## SERPIN domain-containing protein (SERPING1), Cavia porcellus

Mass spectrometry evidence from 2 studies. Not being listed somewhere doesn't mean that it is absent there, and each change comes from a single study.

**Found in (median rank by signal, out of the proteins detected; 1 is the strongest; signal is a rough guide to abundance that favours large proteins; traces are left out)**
- cochlea  no. 200 of 1300 (1 study)
- sclera  no. 980 of 6100 (1 study)
- choroid  no. 1500 of 6700 (1 study)